# Equus caballus TUBB4B, Tubulin beta chain [A0A3Q2H3R5]

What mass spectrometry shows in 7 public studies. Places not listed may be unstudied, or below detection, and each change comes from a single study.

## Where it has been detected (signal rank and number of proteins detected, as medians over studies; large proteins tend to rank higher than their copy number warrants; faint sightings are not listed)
- right atrium | #43 of 3000 (1 study)
- left ventricle | #45 of 2700 (1 study)
- common digital extensor tendon | #55 of 3800 (1 study)
- superficial digital flexor tendon | #67 of 4600 (1 study)
- deep digital flexor tendon | #63 of 3900 (1 study)
- left atrium | #98 of 2800 (2 studies, 38 to 160)
- articular cartilage | #110 of 3000 (1 study)
- endometrium | #120 of 2000 (1 study)
- dental pulp | #140 of 880 (1 study)
- myofibroblasts | #1100 of 3200 (1 study)